**Serum metabolites of fasted mice treated with CSF1-Fc versus saline**

Male mice were injected daily for four days with CSF1-Fc, a long-acting fusion of colony stimulating factor 1 that expands macrophage populations by signalling through CSF1R, or with saline. All mice were fasted for 24 h from day 6 to day 7 before serum was taken from cardiac blood and analysed by targeted GC-MS.

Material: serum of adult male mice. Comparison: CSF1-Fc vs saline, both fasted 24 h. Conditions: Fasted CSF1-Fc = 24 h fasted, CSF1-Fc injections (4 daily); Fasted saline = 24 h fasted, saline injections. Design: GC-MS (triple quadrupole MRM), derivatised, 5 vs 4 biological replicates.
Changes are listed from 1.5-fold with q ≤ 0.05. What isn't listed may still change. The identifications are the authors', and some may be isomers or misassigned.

Of 175 compounds compared, 4 were higher and 2 lower in “Fasted CSF1-Fc” than in “Fasted saline”.

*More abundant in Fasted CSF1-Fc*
- Thymine | 3x, 5/5 agree
- Thymidine | 2.9x, 5/5 agree
- Orotic acid | 2.1x, 5/5 agree
- Pyruvic acid | 1.8x, 5/5 agree

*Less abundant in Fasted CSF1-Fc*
- Tryptophan | 2.6x, 5/5 agree
- Indoleacetic acid | 2.1x, 5/5 agree

Thymine and thymidine are raised after CSF1-Fc, while tryptophan and its indole metabolite indoleacetic acid are lowered. CSF1 treatment enlarges the liver and increases macrophage numbers in many tissues, so serum changes may reflect altered cell turnover or organ size rather than macrophage metabolism alone.